# Metabolite changes after conditional knockout of glucosamine-6-phosphate N-acetyltransferase (PfGNA1) in Plasmodium falciparum-infected red blood cells

PfGNA1 acetylates glucosamine-6-phosphate to N-acetylglucosamine-6-phosphate in the hexosamine biosynthetic pathway, which produces UDP-N-acetylglucosamine needed to build GPI anchors. Synchronized P. falciparum II3 parasites carrying a loxP-flanked gna1 gene were pulsed with rapamycin to excise it, or with DMSO as a control, then grown into the next cycle. Late-stage infected red blood cells were magnet-enriched and their polar metabolites measured by negative-mode LC-MS.

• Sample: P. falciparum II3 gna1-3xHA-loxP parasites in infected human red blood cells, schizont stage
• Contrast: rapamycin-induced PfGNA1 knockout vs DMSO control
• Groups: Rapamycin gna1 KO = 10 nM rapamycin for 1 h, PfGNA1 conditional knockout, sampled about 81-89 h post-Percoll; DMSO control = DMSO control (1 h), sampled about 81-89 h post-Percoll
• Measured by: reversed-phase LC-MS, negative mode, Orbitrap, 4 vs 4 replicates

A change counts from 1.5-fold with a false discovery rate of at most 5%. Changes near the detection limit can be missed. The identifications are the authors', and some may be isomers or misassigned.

Of 118 compounds compared, 4 were higher and 2 lower in “Rapamycin gna1 KO” than in “DMSO control”.

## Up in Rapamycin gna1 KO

| Name | Fold change | Consistent replicates |
| --- | --- | --- |
| dUMP | 2.2x | 4/4 |
| PRPP | 1.7x | 4/4 |
| N-Carbamoylaspartic acid | 1.7x | 4/4 |
| GDP-mannose | 1.5x | 4/4 |

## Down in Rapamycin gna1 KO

| Compound | Fold change | Consistent replicates |
| --- | --- | --- |
| N-Acetylglucosamine 1-phosphate or N-Acetylglucosamine 6-phosphate | 2.8x | 4/4 |
| UDP-N-acetylglucosamine | 2.5x | 4/4 |

N-acetylglucosamine phosphate, the direct product of PfGNA1, and UDP-N-acetylglucosamine further down the pathway are both lower after excision. Pyrimidine-related metabolites, namely dUMP, N-carbamoylaspartate and PRPP, are higher, as is GDP-mannose. Because gene loss arrests parasites at the schizont stage, some differences may reflect altered stage progression rather than direct pathway effects.